# Proteome of Ly6G+ neutrophils isolated from mouse bone marrow [1-492 of 3450]

Neutrophils were magnetically sorted on the surface marker Ly6G from the bone marrow of mice, some of which had received lung irradiation, and their whole-cell proteins were profiled. Bone marrow is where neutrophils mature and is their main reservoir, so these cells serve as a baseline for neutrophils that have moved into tissues such as the lung.

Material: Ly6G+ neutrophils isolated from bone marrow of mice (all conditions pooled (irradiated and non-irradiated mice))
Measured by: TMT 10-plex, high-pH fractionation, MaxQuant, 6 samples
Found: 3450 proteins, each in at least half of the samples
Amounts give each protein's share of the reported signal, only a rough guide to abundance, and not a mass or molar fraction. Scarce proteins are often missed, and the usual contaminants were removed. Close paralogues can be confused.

S100a9 (Protein S100-A9): 6.8%; Actb (Actin, cytoplasmic 1): 4.5%; Ngp (Neutrophilic granule protein): 3.7%; H2bc7/H2bc12/Hist1h2bp/… (Histone H2B type 1-F/J/L): 3.5%; Ltf (Lactotransferrin): 2.8%; S100a8 (Protein S100-A8): 2.4%; Anxa1 (Annexin A1): 2.1%; H4c1 (Histone H4): 2%; H3c2 (Histone H3.2): 1.9%; Hist1h2af/Hist1h2ap/Hist1h2ao/… (Histone H2A type 1-F): 1.8%; H1-3 (Histone H1.3): 1.6%; Myh9 (Myosin-9): 1.5%; Mpo (Myeloperoxidase): 1%; Eno1 (Alpha-enolase): 0.99%; Tmsb4x (Thymosin beta-4): 0.9%.
Pkm (Pyruvate kinase PKM): 0.86%; Lcp1 (Plastin-2): 0.83%; Flna (Filamin-A): 0.78%; Chil3 (Chitinase-like protein 3): 0.65%; Ppia (Peptidyl-prolyl cis-trans isomerase A): 0.63%; Tln1 (Talin-1): 0.6%; Tkt (Transketolase): 0.59%; Vim (Vimentin): 0.54%; Gapdh (Glyceraldehyde-3-phosphate dehydrogenase): 0.53%; Pgd (6-phosphogluconate dehydrogenase, decarboxylating): 0.53%; Arhgdib (Rho GDP-dissociation inhibitor 2): 0.5%; Msn (Moesin): 0.46%; Coro1a (Coronin-1A): 0.44%; Hspa8 (Heat shock cognate 71 kDa protein): 0.44%; Vcl (Vinculin): 0.42%.
Gpi (Glucose-6-phosphate isomerase): 0.41%; Calr (Calreticulin): 0.37%; C3 (Complement C3): 0.37%; Ywhaz (14-3-3 protein zeta/delta): 0.36%; Cfl1 (Cofilin-1): 0.36%; Tpm3 (Tpm3 protein): 0.36%; Pfn1 (Profilin-1): 0.36%; Lyz2 (Lysozyme C-2): 0.35%; Hmgb2 (High mobility group protein B2): 0.33%; Eef1a1 (Elongation factor 1-alpha 1): 0.32%; G6pdx (Glucose-6-phosphate 1-dehydrogenase X): 0.32%; Prdx5 (Peroxiredoxin-5, mitochondrial): 0.32%; Hsp90ab1 (Heat shock protein HSP 90-beta): 0.31%; Camp (Cathelicidin antimicrobial peptide): 0.31%; Taldo1 (Transaldolase): 0.29%.
Lcn2 (Neutrophil gelatinase-associated lipocalin): 0.29%; Pygl (Glycogen phosphorylase, liver form): 0.28%; Actn1 (Alpha-actinin-1): 0.27%; P4hb (Protein disulfide-isomerase): 0.26%; Aldh2 (Aldehyde dehydrogenase, mitochondrial): 0.26%; Anxa3 (Annexin A3): 0.26%; Lta4h (Leukotriene A-4 hydrolase): 0.25%; Cd177 (CD177 antigen): 0.25%; Sptan1 (Spectrin alpha chain, non-erythrocytic 1): 0.25%; Tuba1b (Tubulin alpha-1B chain): 0.24%; Aldoa (Fructose-bisphosphate aldolase A): 0.23%; Hspa5 (Endoplasmic reticulum chaperone BiP): 0.23%; Eef2 (Elongation factor 2): 0.23%; Hsp90b1 (Endoplasmin): 0.22%; Pgk1 (Phosphoglycerate kinase 1): 0.22%.
Hmgn2 (Non-histone chromosomal protein HMG-17): 0.22%; Tubb4b (Tubulin beta-4B chain): 0.21%; Pdia3 (Protein disulfide-isomerase A3): 0.21%; Wdr1 (WD repeat-containing protein 1): 0.21%; Cap1 (Adenylyl cyclase-associated protein 1): 0.21%; Hp (Haptoglobin): 0.21%; Anxa2 (Annexin A2): 0.2%; Itgb2 (Integrin beta-2): 0.2%; Actr3 (Actin-related protein 3): 0.2%; Iqgap1 (Ras GTPase-activating-like protein IQGAP1): 0.2%; Mmp9 (Matrix metalloproteinase-9): 0.2%; Gsn (Gelsolin): 0.19%; Lmnb1 (Lamin-B1): 0.19%; Sptbn1 (Spectrin beta chain, non-erythrocytic 1): 0.18%; Hnrnpu (Heterogeneous nuclear ribonucleoprotein U): 0.18%.
Hnrnpm (Heterogeneous nuclear ribonucleoprotein M): 0.17%; Dstn (Destrin): 0.17%; Plec (Plectin): 0.17%; Mdh2 (Malate dehydrogenase, mitochondrial): 0.17%; Cotl1 (Coactosin-like protein): 0.16%; H1-4 (Histone H1.4): 0.16%; H1-5 (Histone H1.5): 0.16%; Arpc1b (Actin-related protein 2/3 complex subunit 1B): 0.16%; Hnrnpa2b1 (Heterogeneous nuclear ribonucleoproteins A2/B1): 0.16%; Myl6 (Myosin light polypeptide 6): 0.16%; Cltc (Clathrin heavy chain 1): 0.16%; Atp5f1a (ATP synthase F(1) complex subunit alpha, mitochondrial): 0.16%; Cybb (NADPH oxidase 2): 0.16%; Tpi1 (Triosephosphate isomerase): 0.15%; Itgam: 0.15%.
Gstm1 (Glutathione S-transferase Mu 1): 0.15%; H2az2/H2az1 (Histone H2A.V): 0.15%; Pgam1 (Phosphoglycerate mutase 1): 0.14%; Actg1 (Gamma actin-like protein): 0.14%; Ptpn6 (Tyrosine-protein phosphatase non-receptor type 6): 0.14%; Serpinb1a (Leukocyte elastase inhibitor A): 0.14%; Ezr (Ezrin): 0.14%; Ncl (Nucleolin): 0.14%; Hk3 (Hexokinase-3): 0.13%; Dync1h1 (Cytoplasmic dynein 1 heavy chain 1): 0.13%; Anxa11 (Annexin A11): 0.13%; Vcp (Transitional endoplasmic reticulum ATPase): 0.13%; Uba52 (Ubiquitin-ribosomal protein eL40 fusion protein): 0.13%; Txn (Thioredoxin): 0.12%; Calm3/Calm2/Calm1/… (Calmodulin-3): 0.12%.
S100a11 (Protein S100-A11): 0.12%; Myl12b (Myosin regulatory light chain 12B): 0.12%; Ckap4 (Cytoskeleton-associated protein 4): 0.12%; Elane (Neutrophil elastase): 0.12%; Ywhae (14-3-3 protein epsilon): 0.11%; Uba1 (Ubiquitin-like modifier-activating enzyme 1): 0.11%; Psma1 (Proteasome subunit alpha type-1): 0.11%; Arpc2 (Actin-related protein 2/3 complex subunit 2): 0.11%; Actr2 (Actin-related protein 2): 0.11%; Hnrnpa3 (Heterogeneous nuclear ribonucleoprotein A3): 0.11%; Slc25a4 (ADP/ATP translocase 1): 0.11%; Ncf1 (Neutrophil cytosol factor 1): 0.11%; Anp32a (Acidic leucine-rich nuclear phosphoprotein 32 family member A): 0.11%; Rac1/Rac3 (Ras-related C3 botulinum toxin substrate 1): 0.11%; Capzb (F-actin-capping protein subunit beta): 0.1%.
Cnn2 (Calponin-2): 0.1%; Ldha (L-lactate dehydrogenase A chain): 0.1%; Hnrnpd (Heterogeneous nuclear ribonucleoprotein D): 0.099%; Fermt3 (Fermitin family homolog 3): 0.099%; Alb (Albumin): 0.099%; Idh1 (Isocitrate dehydrogenase [NADP] cytoplasmic): 0.099%; Hcls1 (Hematopoietic lineage cell-specific protein): 0.098%; Tagln2 (Transgelin-2): 0.097%; Eif4a1 (Eukaryotic initiation factor 4A-I): 0.096%; Mki67 (Proliferation marker protein Ki-67): 0.096%; Arhgdia (Rho GDP-dissociation inhibitor 1): 0.095%; Cpne3 (Copine-3): 0.095%; H1f3 (H15 domain-containing protein): 0.095%; Rps2 (Small ribosomal subunit protein uS5): 0.095%; Actn4 (Alpha-actinin-4): 0.094%.
Hsp90aa1 (Heat shock protein HSP 90-alpha): 0.094%; Hist2h2aa1/H2ac20 (Histone H2A type 2-A): 0.093%; Ncf2 (Neutrophil cytosol factor 2): 0.091%; Gnai2 (Guanine nucleotide-binding protein G(i) subunit alpha-2): 0.09%; Arpc3 (Actin-related protein 2/3 complex subunit 3): 0.089%; Prg2 (Bone marrow proteoglycan): 0.089%; Sun2 (SUN domain-containing protein 2): 0.087%; Lsp1 (Lymphocyte-specific protein 1): 0.087%; Anxa5 (Annexin A5): 0.085%; Mdh1 (Malate dehydrogenase, cytoplasmic): 0.085%; Ddx5 (Probable ATP-dependent RNA helicase DDX5): 0.085%; Atp5f1b (ATP synthase F(1) complex catalytic subunit beta, mitochondrial): 0.085%; Prtn3 (Myeloblastin): 0.084%; Cdc42 (Cell division control protein 42 homolog): 0.083%; S100a6 (Protein S100-A6): 0.083%.
Chi3l1 (Chitinase-3-like protein 1): 0.081%; Acly (ATP-citrate synthase): 0.081%; Capza1 (F-actin-capping protein subunit alpha-1): 0.081%; Hnrnpk (Heterogeneous nuclear ribonucleoprotein K): 0.08%; Ppp2r1a (Serine/threonine-protein phosphatase 2A 65 kDa regulatory subunit A alpha isoform): 0.08%; Eif3a (Eukaryotic translation initiation factor 3 subunit A): 0.079%; Rpn1 (Dolichyl-diphosphooligosaccharide--protein glycosyltransferase subunit 1): 0.079%; Hspd1 (60 kDa heat shock protein, mitochondrial): 0.078%; Hba (Hemoglobin subunit alpha): 0.075%; Rhoa/Rhoc (Transforming protein RhoA): 0.074%; Stmn1 (Stathmin): 0.073%; Pglyrp1 (Peptidoglycan recognition protein 1): 0.072%; Canx (Calnexin): 0.072%; Arpc4 (Actin-related protein 2/3 complex subunit 4): 0.072%; Clic1 (Chloride intracellular channel protein 1): 0.071%.
Prdx6 (Peroxiredoxin-6): 0.071%; Myo1f (Unconventional myosin-If): 0.07%; Lrrfip1 (Leucine-rich repeat flightless-interacting protein 1): 0.07%; Ran (GTP-binding nuclear protein Ran): 0.07%; Macroh2a1 (Core histone macro-H2A.1): 0.069%; Plbd1 (Phospholipase B-like 1): 0.069%; Npm1 (Nucleophosmin): 0.068%; Gdi2 (Rab GDP dissociation inhibitor beta): 0.068%; Pa2g4 (Proliferation-associated protein 2G4): 0.068%; Fmnl1 (Formin-like protein 1): 0.067%; Sfpq (Splicing factor, proline- and glutamine-rich): 0.067%; Tubb5 (Tubulin beta-5 chain): 0.067%; Coro7 (Coronin-7): 0.067%; Gda (Guanine deaminase): 0.067%; Ptbp1 (Polypyrimidine tract-binding protein 1): 0.066%.
Myh1 (Myosin-1): 0.066%; Epx (Eosinophil peroxidase): 0.066%; Atp2a3 (Sarcoplasmic/endoplasmic reticulum calcium ATPase 3): 0.065%; Tuba4a (Tubulin alpha-4A chain): 0.065%; Hspa4 (Heat shock 70 kDa protein 4): 0.065%; Rhog (Rho-related GTP-binding protein RhoG): 0.065%; Hexb (Beta-hexosaminidase subunit beta): 0.065%; Lims1 (LIM and senescent cell antigen-like-containing domain protein 1): 0.065%; Stip1 (Stress-induced-phosphoprotein 1): 0.064%; Olfm4 (Olfactomedin-4): 0.064%; Pdcd6ip (Programmed cell death 6-interacting protein): 0.064%; Ncf4 (Neutrophil cytosol factor 4): 0.064%; Psap (Prosaposin): 0.064%; Ptprc (Receptor-type tyrosine-protein phosphatase C): 0.064%; Numa1 (Nuclear mitotic apparatus protein 1): 0.063%.
S100a13 (Protein S100-A13): 0.063%; Rplp0 (Large ribosomal subunit protein uL10): 0.063%; Rpl13 (Large ribosomal subunit protein eL13): 0.062%; Gsr (Glutathione reductase, mitochondrial): 0.062%; Rps6ka1 (Ribosomal protein S6 kinase alpha-1): 0.062%; Arf1/Arf3/Arf2 (ADP-ribosylation factor 1): 0.061%; Dars1 (Aspartate--tRNA ligase, cytoplasmic): 0.061%; Dhx9 (ATP-dependent RNA helicase A): 0.061%; Smc3 (Structural maintenance of chromosomes protein 3): 0.06%; Smc1a (Structural maintenance of chromosomes protein 1A): 0.06%; Gpx1 (Glutathione peroxidase 1): 0.06%; Dock2 (Dedicator of cytokinesis protein 2): 0.059%; Apobr (Apolipoprotein B receptor): 0.059%; Cct5 (T-complex protein 1 subunit epsilon): 0.059%; Smc2 (Structural maintenance of chromosomes protein 2): 0.059%.
Lbr (Delta(14)-sterol reductase LBR): 0.058%; Tpr (Nucleoprotein TPR): 0.058%; Capn1 (Calpain-1 catalytic subunit): 0.058%; Ctsg (Cathepsin G): 0.058%; Rab11b/Rab11a (Ras-related protein Rab-11B): 0.057%; Smarca5 (SWI/SNF-related matrix-associated actin-dependent regulator of chromatin subfamily A member 5): 0.057%; Vav1 (Proto-oncogene vav): 0.057%; Slc25a5 (ADP/ATP translocase 2): 0.057%; Padi4 (Protein-arginine deiminase type-4): 0.057%; Khsrp (Far upstream element-binding protein 2): 0.056%; Ptgr1 (Prostaglandin reductase 1): 0.056%; Kpnb1 (Importin subunit beta-1): 0.056%; Lasp1 (LIM and SH3 domain protein 1): 0.056%; Hmgb1 (High mobility group protein B1): 0.056%; Rps8 (Small ribosomal subunit protein eS8): 0.055%.
Cct3 (T-complex protein 1 subunit gamma): 0.055%; Copa (Coatomer subunit alpha): 0.054%; Prkcd (Protein kinase C delta type): 0.054%; Pde2a (cGMP-dependent 3',5'-cyclic phosphodiesterase): 0.053%; Pdia4 (Protein disulfide-isomerase A4): 0.053%; Eif5a (Eukaryotic translation initiation factor 5A-1): 0.053%; Dbi (Acyl-CoA-binding protein): 0.053%; Grb2 (Growth factor receptor-bound protein 2): 0.053%; Plcg2 (1-phosphatidylinositol 4,5-bisphosphate phosphodiesterase gamma-2): 0.052%; Pcbp1 (Poly(rC)-binding protein 1): 0.052%; Cct4 (T-complex protein 1 subunit delta): 0.052%; Vdac2 (Non-selective voltage-gated ion channel VDAC2): 0.052%; Hnrnpul2 (Heterogeneous nuclear ribonucleoprotein U-like protein 2): 0.052%; Ppib (Peptidyl-prolyl cis-trans isomerase B): 0.052%; Glud1 (Glutamate dehydrogenase 1, mitochondrial): 0.052%.
Rrbp1 (Ribosome-binding protein 1): 0.052%; Rps9 (Small ribosomal subunit protein uS4): 0.051%; Rpl3 (Large ribosomal subunit protein uL3): 0.051%; Alox5 (Polyunsaturated fatty acid 5-lipoxygenase): 0.051%; Rps3 (Small ribosomal subunit protein uS3): 0.051%; Xdh (Xanthine dehydrogenase/oxidase): 0.051%; Hk1 (Hexokinase-1): 0.051%; Gmfg (Glia maturation factor gamma): 0.051%; Ralgapa1 (Ral GTPase-activating protein subunit alpha-1): 0.051%; Cct7 (T-complex protein 1 subunit eta): 0.05%; Pabpc1 (Polyadenylate-binding protein 1): 0.05%; Ddx39b (Spliceosome RNA helicase Ddx39b): 0.05%; Hspa9 (Stress-70 protein, mitochondrial): 0.049%; Adpgk (ADP-dependent glucokinase): 0.049%; Inpp5d (Phosphatidylinositol 3,4,5-trisphosphate 5-phosphatase 1): 0.049%.
Adss1 (Adenylosuccinate synthetase isozyme 1): 0.049%; Hp1bp3 (Heterochromatin protein 1-binding protein 3): 0.049%; Cct2 (T-complex protein 1 subunit beta): 0.049%; Eef1g (Elongation factor 1-gamma): 0.049%; Rab7a (Ras-related protein Rab-7a): 0.049%; Set (Protein SET): 0.049%; Ugp2 (UTP--glucose-1-phosphate uridylyltransferase): 0.048%; Nherf1 (Na(+)/H(+) exchange regulatory cofactor NHE-RF1): 0.048%; Top2a (DNA topoisomerase 2-alpha): 0.048%; Dnm2 (Dynamin-2): 0.048%; Rplp2 (Large ribosomal subunit protein P2): 0.047%; Ddx3x/D1Pas1 (ATP-dependent RNA helicase DDX3X): 0.047%; Rab1a (Ras-related protein Rab-1A): 0.047%; Hnrnpc (Heterogeneous nuclear ribonucleoproteins C1/C2): 0.047%; Scp2 (Sterol carrier protein 2): 0.047%.
Ap2b1 (AP-2 complex subunit beta): 0.047%; Atp6v1a (V-type proton ATPase catalytic subunit A): 0.047%; Dbnl (Drebrin-like protein): 0.047%; Mcm6 (DNA replication licensing factor MCM6): 0.047%; Arhgef1 (Rho guanine nucleotide exchange factor 1): 0.046%; Twf2 (Twinfilin-2): 0.046%; Skap2 (Src kinase-associated phosphoprotein 2): 0.046%; Acin1 (Apoptotic chromatin condensation inducer in the nucleus): 0.046%; Pnkp (Bifunctional polynucleotide phosphatase/kinase): 0.046%; Elmo1 (Engulfment and cell motility protein 1): 0.046%; Eprs1 (Bifunctional glutamate/proline--tRNA ligase): 0.046%; Mcm4 (DNA replication licensing factor MCM4): 0.046%; Rpl6 (Large ribosomal subunit protein eL6): 0.046%; Hnrnpf (Heterogeneous nuclear ribonucleoprotein F): 0.046%; Ywhah (14-3-3 protein eta): 0.045%.
Rbmxl1 (RNA binding motif protein, X-linked-like-1): 0.045%; Anxa7 (Annexin A7): 0.045%; Hbb-b1 (Hemoglobin subunit beta-1): 0.045%; Rap1b (Ras-related protein Rap-1b): 0.044%; Mcm3 (DNA replication licensing factor MCM3): 0.044%; Pcna (Proliferating cell nuclear antigen): 0.043%; Arhgap45 (Rho GTPase-activating protein 45): 0.043%; Prpf8 (Pre-mRNA-processing-splicing factor 8): 0.043%; Lmna (Prelamin-A/C): 0.043%; Retnlg (Resistin-like gamma): 0.043%; Rpl8 (Large ribosomal subunit protein uL2): 0.042%; Clta (Clathrin light chain A): 0.042%; Hnrnpab (Heterogeneous nuclear ribonucleoprotein A/B): 0.042%; Rpl12 (Large ribosomal subunit protein uL11): 0.042%; Ywhaq (14-3-3 protein theta): 0.042%.
Hnrnpa0 (Heterogeneous nuclear ribonucleoprotein A0): 0.042%; Vasp (Vasodilator-stimulated phosphoprotein): 0.042%; Lgals1 (Galectin-1): 0.042%; Rack1 (Small ribosomal subunit protein RACK1): 0.042%; Pdia6 (Protein disulfide-isomerase A6): 0.042%; Rps5 (Small ribosomal subunit protein uS7): 0.041%; Rnh1 (Ribonuclease inhibitor): 0.041%; Sf3b1 (Splicing factor 3B subunit 1): 0.041%; Rps6 (Small ribosomal subunit protein eS6): 0.041%; Nono (Non-POU domain-containing octamer-binding protein): 0.041%; Eif4b (Eukaryotic translation initiation factor 4B): 0.041%; Zmpste24 (CAAX prenyl protease 1 homolog): 0.041%; Lmnb2 (Lamin-B2): 0.041%; Prdx1 (Peroxiredoxin-1): 0.04%; Pnp (Purine nucleoside phosphorylase): 0.04%.
Septin5 (Septin-5): 0.04%; Slc25a3 (Solute carrier family 25 member 3): 0.04%; Psme1 (Proteasome activator complex subunit 1): 0.04%; Rdx (Radixin): 0.04%; Hyou1 (Hypoxia up-regulated protein 1): 0.04%; Stk10 (Serine/threonine-protein kinase 10): 0.04%; Cct8 (T-complex protein 1 subunit theta): 0.04%; Nasp (Nuclear autoantigenic sperm protein): 0.04%; Lgals3 (Galectin-3): 0.04%; Rps4x (Small ribosomal subunit protein eS4): 0.04%; Fkbp4 (Peptidyl-prolyl cis-trans isomerase FKBP4): 0.04%; Uba2 (SUMO-activating enzyme subunit 2): 0.04%; Nme2 (Nucleoside diphosphate kinase B): 0.039%; Acsl1 (Long-chain-fatty-acid--CoA ligase 1): 0.039%; Psme2 (Proteasome activator complex subunit 2): 0.039%.
Cs (Citrate synthase, mitochondrial): 0.039%; Thbs1 (Thrombospondin-1): 0.039%; Cct6a (T-complex protein 1 subunit zeta): 0.039%; Pram1 (PML-RARA-regulated adapter molecule 1): 0.039%; Cbx3 (Chromobox protein homolog 3): 0.039%; Atp6v1b2 (V-type proton ATPase subunit B, brain isoform): 0.039%; Mmp8 (Neutrophil collagenase): 0.039%; Got2 (Aspartate aminotransferase, mitochondrial): 0.039%; Myl11 (Myosin regulatory light chain 11): 0.038%; Psmd13 (26S proteasome non-ATPase regulatory subunit 13): 0.038%; Rpl11 (Large ribosomal subunit protein uL5): 0.038%; Tpt1 (Translationally-controlled tumor protein): 0.038%; Ganab (Neutral alpha-glucosidase AB): 0.038%; Mcm5 (DNA replication licensing factor MCM5): 0.038%; Msra (Mitochondrial peptide methionine sulfoxide reductase): 0.038%.
Uggt1 (UDP-glucose:glycoprotein glucosyltransferase 1): 0.038%; Cand1 (Cullin-associated NEDD8-dissociated protein 1): 0.038%; Fam107b (Protein FAM107B): 0.038%; Bin2 (Bridging integrator 2): 0.038%; Mapk1 (Mitogen-activated protein kinase 1): 0.038%; Rpl5 (Large ribosomal subunit protein uL18): 0.037%; Rcc2 (Protein RCC2): 0.037%; Rps12 (Small ribosomal subunit protein eS12): 0.037%; Man2b1 (Lysosomal alpha-mannosidase): 0.037%; Ostf1 (Osteoclast-stimulating factor 1): 0.037%; Dhx15 (ATP-dependent RNA helicase DHX15): 0.037%; Npepps (Puromycin-sensitive aminopeptidase): 0.037%; Rpl23a (Large ribosomal subunit protein uL23): 0.037%; Prkcsh (Glucosidase 2 subunit beta): 0.037%; Niban1 (Protein Niban 1): 0.037%.
Snrnp200 (U5 small nuclear ribonucleoprotein 200 kDa helicase): 0.037%; Zyx (Zyxin): 0.037%; Tcp1 (T-complex protein 1 subunit alpha): 0.037%; Samhd1 (Deoxynucleoside triphosphate triphosphohydrolase SAMHD1): 0.037%; Pitpna (Phosphatidylinositol transfer protein alpha isoform): 0.037%; Srsf2 (Serine/arginine-rich splicing factor 2): 0.037%; Copb2 (Coatomer subunit beta'): 0.036%; Ampd2 (AMP deaminase 2): 0.036%; Snd1 (Staphylococcal nuclease domain-containing protein 1): 0.036%; Commd2 (COMM domain-containing protein 2): 0.036%; Myl1 (Myosin light chain 1/3, skeletal muscle isoform): 0.036%; Fgr (Tyrosine-protein kinase Fgr): 0.036%; Thrap3 (Thyroid hormone receptor-associated protein 3): 0.036%; Vrk1 (Serine/threonine-protein kinase VRK1): 0.036%; Ranbp1 (Ran-specific GTPase-activating protein): 0.036%.
Mcm2 (DNA replication licensing factor MCM2): 0.036%; Plin3 (Perilipin-3): 0.036%; Bcap31 (B-cell receptor-associated protein 31): 0.036%; Sqor (Sulfide:quinone oxidoreductase, mitochondrial): 0.036%; Cyrib (CYFIP-related Rac1 interactor B): 0.036%; Banf1 (Barrier-to-autointegration factor): 0.036%; Rps3a (Small ribosomal subunit protein eS1): 0.036%; Pgm1 (Phosphoglucomutase-1): 0.036%; Vars1 (Valine--tRNA ligase): 0.035%; Il16 (Pro-interleukin-16): 0.035%; Rab6a/Rab6b (Ras-related protein Rab-6A): 0.035%; Dock8 (Dedicator of cytokinesis protein 8): 0.035%; Syk (Tyrosine-protein kinase SYK): 0.035%; Mapk14 (Mitogen-activated protein kinase 14): 0.035%; Hprt1 (Hypoxanthine-guanine phosphoribosyltransferase): 0.035%.
Phb1 (Prohibitin 1): 0.035%; Diaph1 (Protein diaphanous homolog 1): 0.035%; Cycs (Cytochrome c, somatic): 0.035%; Ube2v1 (Ubiquitin-conjugating enzyme E2 variant 1): 0.035%; Rcsd1 (CapZ-interacting protein): 0.034%; Eif3c (Eukaryotic translation initiation factor 3 subunit C): 0.034%; Vdac1 (Non-selective voltage-gated ion channel VDAC1): 0.034%; Park7 (Parkinson disease protein 7 homolog): 0.034%; Rpl21 (Large ribosomal subunit protein eL21): 0.034%; H1-1 (Histone H1.1): 0.034%; Rpl17 (Large ribosomal subunit protein uL22): 0.034%; Ppp1ca (Serine/threonine-protein phosphatase PP1-alpha catalytic subunit): 0.034%; Arhgap25 (Rho GTPase-activating protein 25): 0.034%; Atp6v1e1 (V-type proton ATPase subunit E 1): 0.034%; Cyfip2 (Cytoplasmic FMR1-interacting protein 2): 0.034%.
Slk (STE20-like serine/threonine-protein kinase): 0.033%; Arpc5 (Actin-related protein 2/3 complex subunit 5): 0.033%; Rock1 (Rho-associated protein kinase 1): 0.033%; Gnb2 (Guanine nucleotide-binding protein G(I)/G(S)/G(T) subunit beta-2): 0.033%; Mgst1 (Microsomal glutathione S-transferase 1): 0.033%; Gys1 (Glycogen [starch] synthase, muscle): 0.033%; Mapre1 (Microtubule-associated protein RP/EB family member 1): 0.033%; Hnrnpa1 (Heterogeneous nuclear ribonucleoprotein A1): 0.033%; Ldhb (L-lactate dehydrogenase B chain): 0.033%; Septin7 (Septin-7): 0.033%; Ppp1r12a (Protein phosphatase 1 regulatory subunit 12A): 0.033%; Rbbp7 (Histone-binding protein RBBP7): 0.033%; Hspe1 (10 kDa heat shock protein, mitochondrial): 0.032%; Ptma (Prothymosin alpha): 0.032%; Plcb2 (Phosphoinositide phospholipase C): 0.032%.
Pak2 (Serine/threonine-protein kinase PAK 2): 0.032%; Gspt1 (Eukaryotic peptide chain release factor GTP-binding subunit ERF3A): 0.032%; Tmod3 (Tropomodulin-3): 0.032%; Rnpep (Aminopeptidase B): 0.032%; Hnrnpl (Heterogeneous nuclear ribonucleoprotein L): 0.032%; Ywhag (14-3-3 protein gamma): 0.032%; Srsf6 (Serine/arginine-rich splicing factor 6): 0.032%; Ctsd (Cathepsin D): 0.032%; Add3 (Gamma-adducin): 0.031%; Efhd2 (EF-hand domain-containing protein D2): 0.031%; Arhgap1 (Rho GTPase-activating protein 1): 0.031%; Sri (Sorcin): 0.031%; Dok3 (Docking protein 3): 0.031%; Ilk (Scaffold protein ILK): 0.031%; Rps15a (Small ribosomal subunit protein uS8): 0.031%.
Cdc37 (Hsp90 co-chaperone Cdc37): 0.031%; Rpia (Ribose-5-phosphate isomerase): 0.031%; Copb1 (Coatomer subunit beta): 0.031%; Serpinh1 (Serpin H1): 0.031%; Stxbp2 (Syntaxin-binding protein 2): 0.031%; Mcm7 (DNA replication licensing factor MCM7): 0.031%; Esyt1 (Extended synaptotagmin-1): 0.031%; Dld (Dihydrolipoyl dehydrogenase, mitochondrial): 0.03%; Dek (Protein DEK): 0.03%; Etfb (Electron transfer flavoprotein subunit beta): 0.03%; Ssb (Lupus La protein homolog): 0.03%; Trim28 (Transcription intermediary factor 1-beta): 0.03%; Aco2 (Aconitate hydratase, mitochondrial): 0.03%; Por (NADPH--cytochrome P450 reductase): 0.03%; Rps7 (Small ribosomal subunit protein eS7): 0.03%.
Cse1l (Exportin-2): 0.03%; Rpsa (Small ribosomal subunit protein uS2): 0.03%; Apaf1 (Apoptotic protease-activating factor 1): 0.03%; Psma6 (Proteasome subunit alpha type-6): 0.03%; Ak2 (Adenylate kinase 2, mitochondrial): 0.03%; Cox6b1 (Cytochrome c oxidase subunit 6B1): 0.03%; Pxn (Paxillin): 0.03%; Hk2 (Hexokinase-2): 0.03%; Psma7 (Proteasome subunit alpha type-7): 0.03%; Ccdc88b (Coiled-coil domain-containing protein 88B): 0.03%; Mlec (Malectin): 0.03%; Reep5 (Receptor expression-enhancing protein 5): 0.029%; Ehd1 (EH domain-containing protein 1): 0.029%; Capg (Macrophage-capping protein): 0.029%; Top1 (DNA topoisomerase 1): 0.029%.
Ddb1 (DNA damage-binding protein 1): 0.029%; Sf3b3 (Splicing factor 3B subunit 3): 0.029%; Rpl7 (Large ribosomal subunit protein uL30): 0.029%; H2ax (Histone H2AX): 0.029%; Myh14 (Myosin-14): 0.029%; Hadha (Trifunctional enzyme subunit alpha, mitochondrial): 0.029%; Mthfd1 (C-1-tetrahydrofolate synthase, cytoplasmic): 0.029%; Galns (N-acetylgalactosamine-6-sulfatase): 0.029%; Rab8a (Ras-related protein Rab-8A): 0.029%; Psmd1 (26S proteasome non-ATPase regulatory subunit 1): 0.029%; Rpl28 (Large ribosomal subunit protein eL28): 0.028%; Uqcrc2 (Cytochrome b-c1 complex subunit 2, mitochondrial): 0.028%; Cast (Calpastatin): 0.028%; Flot1 (Flotillin-1): 0.028%; Cox5b (Cytochrome c oxidase subunit 5B, mitochondrial): 0.028%.
Stom (Stomatin): 0.028%; Sumo2 (Small ubiquitin-related modifier 2): 0.028%; Raly (RNA-binding protein Raly): 0.028%; Txnrd1 (Thioredoxin reductase 1, cytoplasmic): 0.028%; Prpf40a (Pre-mRNA-processing factor 40 homolog A): 0.028%; Vps35 (Vacuolar protein sorting-associated protein 35): 0.028%; Psmd11 (26S proteasome non-ATPase regulatory subunit 11): 0.028%; Chd4 (Chromodomain-helicase-DNA-binding protein 4): 0.028%; Atp1a1 (Sodium/potassium-transporting ATPase subunit alpha-1): 0.027%; Dnmt1 (DNA (cytosine-5)-methyltransferase 1): 0.027%; Gpd2 (Glycerol-3-phosphate dehydrogenase, mitochondrial): 0.027%; Capza2 (F-actin-capping protein subunit alpha-2): 0.027%.

The most abundant proteins include the calprotectin subunits S100-A8 and S100-A9 and many granule proteins: neutrophilic granule protein, lactotransferrin, myeloperoxidase, cathelicidin, lipocalin-2 and lysozyme, which together reflect the granule content built up during neutrophil maturation in the marrow. Core histones also rank high, consistent with the neutrophil's compact, chromatin-dense nucleus.